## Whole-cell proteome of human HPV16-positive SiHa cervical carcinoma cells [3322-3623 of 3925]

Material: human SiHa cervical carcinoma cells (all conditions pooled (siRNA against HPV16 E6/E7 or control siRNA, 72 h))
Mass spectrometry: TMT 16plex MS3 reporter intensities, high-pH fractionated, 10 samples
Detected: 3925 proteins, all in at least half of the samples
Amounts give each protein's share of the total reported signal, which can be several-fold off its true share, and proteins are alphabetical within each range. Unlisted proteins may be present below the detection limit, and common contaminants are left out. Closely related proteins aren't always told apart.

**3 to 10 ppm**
gene	name
ACD	Adrenocortical dysplasia protein homolog
ACSL1/ACSL5	Long-chain-fatty-acid--CoA ligase 1
ACTR1B	Beta-centractin
ACTR5	Actin-related protein 5
ACYP2	Acylphosphatase-2
AFDN	Afadin
AFF4	AF4/FMR2 family member 4
AGPAT4	1-acyl-sn-glycerol-3-phosphate acyltransferase delta
ANAPC7	Anaphase-promoting complex subunit 7
ANKRD50	Ankyrin repeat domain-containing protein 50
APLP2	Amyloid beta precursor like protein 2
APPL1	DCC-interacting protein 13-alpha
APPL2	DCC-interacting protein 13-beta
ARHGAP35	Rho GTPase-activating protein 35
ARHGEF12	Rho guanine nucleotide exchange factor 12
ARHGEF35	Rho guanine nucleotide exchange factor 35
ARL2	ADP-ribosylation factor-like protein 2
ARPC5L	Actin-related protein 2/3 complex subunit 5-like protein
ARPIN	Arpin
ASAP2	Arf-GAP with SH3 domain, ANK repeat and PH domain-containing protein 2
ASH2L	Set1/Ash2 histone methyltransferase complex subunit ASH2
ATG4B	Cysteine protease ATG4B
ATPAF1	ATP synthase mitochondrial F1 complex assembly factor 1
BCL7B/BCL7A/BCL7C	B-cell CLL/lymphoma 7 protein family member B
BCL9L	B-cell CLL/lymphoma 9-like protein
BNIP1	Vesicle transport protein SEC20
BPTF	Nucleosome-remodeling factor subunit BPTF
BUD13	BUD13 homolog
C11orf54	Ester hydrolase C11orf54
C3orf38	Uncharacterized protein C3orf38
C5orf22	UPF0489 protein C5orf22
CAAP1	Caspase activity and apoptosis inhibitor 1
CC2D1B	Coiled-coil and C2 domain-containing protein 1B
CCDC137	Coiled-coil domain-containing protein 137
CCDC9	Coiled-coil domain-containing protein 9
CCNB1	G2/mitotic-specific cyclin-B1
CCNDBP1	Cyclin-D1-binding protein 1
CD320	CD320 antigen
CDK9	Cyclin-dependent kinase 9
CENPB	Major centromere autoantigen B
CETN2/CETN1	Centrin-2
CHD3	Chromodomain-helicase-DNA-binding protein 3
CIAO2B	Cytosolic iron-sulfur assembly component 2B
CKS1B/CKS2	Cyclin-dependent kinases regulatory subunit 1
CMC2	COX assembly mitochondrial protein 2 homolog
CNPY3	Protein canopy homolog 3
CNPY4	Protein canopy homolog 4
COG3	Conserved oligomeric Golgi complex subunit 3
COMMD10	COMM domain-containing protein 10
COMMD3	COMM domain-containing protein 3
COMMD4	COMM domain-containing protein 4
COMMD7	COMM domain-containing protein 7
CPNE8/CPNE5	Copine-8
CPSF3	Cleavage and polyadenylation specificity factor subunit 3
CSNK1G1/CSNK1G2/CSNK1G3	Casein kinase I isoform gamma-1
CTDP1	RNA polymerase II subunit A C-terminal domain phosphatase
CTNNBL1	Beta-catenin-like protein 1
DAG1	Dystroglycan 1
DAGLB	Diacylglycerol lipase-beta
DCAF7	DDB1- and CUL4-associated factor 7
DCP1A	mRNA-decapping enzyme 1A
DDX49	Probable ATP-dependent RNA helicase DDX49
DDX52	Probable ATP-dependent RNA helicase DDX52
DENND10/DENND10P1	DENN domain-containing protein 10
DHRS1	Dehydrogenase/reductase SDR family member 1
DHX37	Probable ATP-dependent RNA helicase DHX37
DHX57	Putative ATP-dependent RNA helicase DHX57
DIMT1	Dimethyladenosine transferase
DNAAF5	Dynein axonemal assembly factor 5
DNAJA4	DnaJ homolog subfamily A member 4
DOHH	Deoxyhypusine hydroxylase
DPCD	Protein DPCD
DPY30	Protein dpy-30 homolog
E2F4/E2F5	Transcription factor E2F4
ECE1	Endothelin-converting enzyme 1
EED	Polycomb protein EED
EEFSEC	Selenocysteine-specific elongation factor
EIF1AD	Probable RNA-binding protein EIF1AD
EMC2	ER membrane protein complex subunit 2
EMC3	ER membrane protein complex subunit 3
EMC4	ER membrane protein complex subunit 4
EP400	E1A-binding protein p400
ERCC3	General transcription and DNA repair factor IIH helicase/translocase subunit XPB
ESF1	ESF1 homolog
ETFDH	Electron transfer flavoprotein-ubiquinone oxidoreductase, mitochondrial
EXD2	Exonuclease 3'-5' domain-containing protein 2
EXOC6B	Exocyst complex component 6B
FAM114A2	Protein FAM114A2
FBXL18	F-box/LRR-repeat protein 18
FCF1	rRNA-processing protein FCF1 homolog
FER	Tyrosine-protein kinase Fer
FNBP1L	Formin-binding protein 1-like
FNDC3A	Fibronectin type-III domain-containing protein 3A
FNTA	Protein farnesyltransferase/geranylgeranyltransferase type-1 subunit alpha
FPGS	Folylpolyglutamate synthase, mitochondrial
FRG1	Protein FRG1
GCLC	Glutamate--cysteine ligase catalytic subunit
GNA13	Guanine nucleotide-binding protein subunit alpha-13
GPATCH11	G patch domain-containing protein 11
GTF2H1	General transcription factor IIH subunit 1
GTF2H2C/GTF2H2	General transcription factor IIH subunit 2-like protein
GTPBP6	Putative GTP-binding protein 6
HDHD2	Haloacid dehalogenase-like hydrolase domain-containing protein 2
HELZ2	3'-5' exoribonuclease HELZ2
HERC2/HERC2P3	E3 ubiquitin-protein ligase HERC2
HPDL	4-hydroxyphenylpyruvate dioxygenase-like protein
HS2ST1	Heparan sulfate 2-O-sulfotransferase 1
HTATIP2	Protein HTATIP2
IDI1	Isopentenyl-diphosphate Delta-isomerase 1
IMPACT	Protein IMPACT
INTS11	Integrator complex subunit 11
INTS7	Integrator complex subunit 7
IPO13	Importin-13
ITM2B	Integral membrane protein 2B
KANK2	KN motif and ankyrin repeat domain-containing protein 2
KCTD5	BTB/POZ domain-containing protein KCTD5
KDM4A	Lysine-specific demethylase 4A
KIAA0753	Protein moonraker
KIAA1191	Putative monooxygenase p33MONOX
KIF1C	Kinesin-like protein KIF1C
KIF3A	Kinesin-like protein KIF3A
LAGE3	EKC/KEOPS complex subunit LAGE3
LAMTOR2	Ragulator complex protein LAMTOR2
LARP4	La-related protein 4
LRCH4	Leucine-rich repeat and calponin homology domain-containing protein 4
LRRC8C	Volume-regulated anion channel subunit LRRC8C
LSR	Lipolysis-stimulated lipoprotein receptor
LYPLAL1	Lysophospholipase-like protein 1
LYSMD2	LysM and putative peptidoglycan-binding domain-containing protein 2
MAEA	E3 ubiquitin-protein transferase MAEA
MAN2A1	Alpha-mannosidase 2
MAP1B	Microtubule-associated protein 1B
MAPK8/MAPK10	Mitogen-activated protein kinase 8
MARK2	Serine/threonine-protein kinase MARK2
MCM3AP	Germinal-center associated nuclear protein
MDC1	Mediator of DNA damage checkpoint protein 1
MED14	Mediator of RNA polymerase II transcription subunit 14
MED17	Mediator of RNA polymerase II transcription subunit 17
MED25	Mediator of RNA polymerase II transcription subunit 25
MET	Hepatocyte growth factor receptor
METTL1	tRNA (guanine-N(7)-)-methyltransferase
METTL16	RNA N(6)-adenosine-methyltransferase METTL16
METTL3	N(6)-adenosine-methyltransferase catalytic subunit METTL3
MFSD1	Lysosomal dipeptide transporter MFSD1
Mgu	Uroporphyrinogen-III synthase
MIDEAS	Mitotic deacetylase-associated SANT domain protein
MIEN1	Migration and invasion enhancer 1
MINPP1	Multiple inositol polyphosphate phosphatase 1
MLH1	DNA mismatch repair protein Mlh1
MON2	Protein MON2 homolog
MORF4L1	Mortality factor 4-like protein 1
MPG	DNA-3-methyladenine glycosylase
MPI	Mannose-6-phosphate isomerase
MPV17L2	Mpv17-like protein 2
MRM1	rRNA methyltransferase 1, mitochondrial
MRPL15	Large ribosomal subunit protein uL15m
MRPL17	Large ribosomal subunit protein bL17m
MRPL47	Large ribosomal subunit protein uL29m
MRPL9	Large ribosomal subunit protein bL9m
MRPS18B	Small ribosomal subunit protein mS40
MRPS34	Small ribosomal subunit protein mS34
MUC1	Mucin-1
MVB12A	Multivesicular body subunit 12A
MYO5A	Unconventional myosin-Va
MYO6	Unconventional myosin-VI
N4BP1	NEDD4-binding protein 1
NAA16	N-alpha-acetyltransferase 16, NatA auxiliary subunit
NBN	Nibrin
NCOR2	Nuclear receptor corepressor 2
NDRG3	Protein NDRG3
NECAP1	Adaptin ear-binding coat-associated protein 1
NELFA	Negative elongation factor A
NFXL1	NF-X1-type zinc finger protein NFXL1
NLE1	Notchless protein homolog 1
NOL7	U3 small nucleolar RNA-associated protein NOL7
NRF1	Nuclear respiratory factor 1
NUDT19	Acyl-coenzyme A diphosphatase NUDT19
NUDT2	Bis(5'-nucleosyl)-tetraphosphatase [asymmetrical]
OSBPL3	Oxysterol-binding protein-related protein 3
P3H2	Prolyl 3-hydroxylase 2
PEX11B	Peroxisomal membrane protein 11B
PGRMC1	Membrane-associated progesterone receptor component 1
PHKB	Phosphorylase b kinase regulatory subunit beta
PIGU	GPI-anchor transamidase component PIGU
PKP2	Plakophilin-2
PLPP2	Phospholipid phosphatase 2
PNPLA6	Patatin-like phospholipase domain-containing protein 6
POGZ	Pogo transposable element with ZNF domain
POLR2M	DNA-directed RNA polymerase II subunit GRINL1A, isoforms 4/5
POP1	Ribonucleases P/MRP protein subunit POP1
PPM1A	Protein phosphatase 1A
PPP1R14B	Protein phosphatase 1 regulatory subunit 14B
PPP1R21	Protein phosphatase 1 regulatory subunit 21
PPP4R3B	Serine/threonine-protein phosphatase 4 regulatory subunit 3B
PRKCI	Protein kinase C iota type
PRRC1	Protein PRRC1
PTPRE	Receptor-type tyrosine-protein phosphatase epsilon
PTPRF	Receptor-type tyrosine-protein phosphatase F
RABEPK	Rab9 effector protein with kelch motifs
RABIF	Guanine nucleotide exchange factor MSS4
RALBP1	RalA-binding protein 1
RBM22	Pre-mRNA-splicing factor RBM22
RBM27	RNA-binding protein 27
RBM33	RNA-binding protein 33
RCL1	RNA 3'-terminal phosphate cyclase-like protein
RILPL1	RILP-like protein 1
RIN1	Ras and Rab interactor 1
RIOK1	Serine/threonine-protein kinase RIO1
RNASEH2C	Ribonuclease H2 subunit C
RNF214	RING finger protein 214
RNF25	E3 ubiquitin-protein ligase RNF25
RPAP1	RNA polymerase II-associated protein 1
RPP38	Ribonuclease P protein subunit p38
RRP36	Ribosomal RNA processing protein 36 homolog
RWDD2B	RWD domain-containing protein 2B
SAC3D1	SAC3 domain-containing protein 1
SBNO1	Protein strawberry notch homolog 1
SCAF11	Protein SCAF11
SCAF8	SR-related and CTD-associated factor 8
SCAMP1	Secretory carrier-associated membrane protein 1
SCYL2	SCY1-like protein 2
SETD3	Actin-histidine N-methyltransferase
SETD7	Histone-lysine N-methyltransferase SETD7
SGPL1	Sphingosine-1-phosphate lyase 1
SIAE	Sialate O-acetylesterase
SLC35A4	SLC35A4 upstream open reading frame protein
SLC9A1	Sodium/hydrogen exchanger 1
SLU7	Pre-mRNA-splicing factor SLU7
SMAD3	Mothers against decapentaplegic homolog 3
SMARCD1	SWI/SNF-related matrix-associated actin-dependent regulator of chromatin subfamily D member 1
SNAPIN	SNARE-associated protein Snapin
SNF8	Vacuolar-sorting protein SNF8
SNRNP27	U4/U6.U5 small nuclear ribonucleoprotein 27 kDa protein
SNX8	Sorting nexin-8
SOWAHC	Ankyrin repeat domain-containing protein SOWAHC
SPC24	Kinetochore protein Spc24
SPEN	Msx2-interacting protein
SPG21	Maspardin
SQOR	Sulfide:quinone oxidoreductase, mitochondrial
STAG1	Cohesin subunit SA-1
STAM2	Signal transducing adapter molecule 2
STEAP4	Metalloreductase STEAP4
STEEP1	STING ER exit protein
STK38L	Serine/threonine-protein kinase 38-like
STX18	Syntaxin-18
SUN2	SUN domain-containing protein 2
SYDE1	Rho GTPase-activating protein SYDE1
SYNJ2	Synaptojanin-2
SYNRG	Synergin gamma
TAB1	TGF-beta-activated kinase 1 and MAP3K7-binding protein 1
TACC2	Transforming acidic coiled-coil-containing protein 2
TAF9/TAF9B	Transcription initiation factor TFIID subunit 9
TBC1D10B	TBC1 domain family member 10B
TBC1D13	TBC1 domain family member 13
TBC1D4	TBC1 domain family member 4
TCIRG1	V-type proton ATPase 116 kDa subunit a 3
TEX264	Testis-expressed protein 264
TFE3	Transcription factor E3
THADA	tRNA (32-2'-O)-methyltransferase regulator THADA
TIMM8A	Mitochondrial import inner membrane translocase subunit Tim8 A
TJAP1	Tight junction-associated protein 1
TMEM115	Transmembrane protein 115
TMEM87B	Transmembrane protein 87B
TMTC3	Protein O-mannosyl-transferase TMTC3
TNS4	Tensin-4
TOMM22	Mitochondrial import receptor subunit TOM22 homolog
TOP3B	DNA topoisomerase 3-beta-1
TOR4A	Torsin-4A
TPMT	Thiopurine S-methyltransferase
TRAFD1	TRAF-type zinc finger domain-containing protein 1
TRAPPC1	Trafficking protein particle complex subunit 1
TRAPPC11	Trafficking protein particle complex subunit 11
TRIO	Triple functional domain protein
TRIP11	Thyroid receptor-interacting protein 11
TTC27	Tetratricopeptide repeat protein 27
TTI1	TELO2-interacting protein 1 homolog
TYMS	Thymidylate synthase
UBE4B	Ubiquitin conjugation factor E4 B
UBL4A	Ubiquitin-like protein 4A
UBR7	Putative E3 ubiquitin-protein ligase UBR7
UCK2	Uridine-cytidine kinase 2
UCKL1	Uridine-cytidine kinase-like 1
UFSP2	Ufm1-specific protease 2
UIMC1	BRCA1-A complex subunit RAP80
UPF2	Regulator of nonsense transcripts 2
UPRT	Uracil phosphoribosyltransferase homolog
UQCC2	Ubiquinol-cytochrome c reductase complex assembly factor 2
UTP11	Probable U3 small nucleolar RNA-associated protein 11
VKORC1L1	Vitamin K epoxide reductase complex subunit 1-like protein 1
VMA12	Vacuolar ATPase assembly protein VMA12
VPS52	Vacuolar protein sorting-associated protein 52 homolog
VTI1B	Vesicle transport through interaction with t-SNAREs homolog 1B
WDR74	WD repeat-containing protein 74
YEATS4	YEATS domain-containing protein 4
YIPF6	Protein YIPF6
ZBTB8OS	Protein archease
ZC3H13	Zinc finger CCCH domain-containing protein 13
ZCCHC8	Zinc finger CCHC domain-containing protein 8
ZFP36L1	mRNA decay activator protein ZFP36L1
ZNFX1	NFX1-type zinc finger-containing protein 1
ZNHIT2	Zinc finger HIT domain-containing protein 2
ZWILCH	Protein zwilch homolog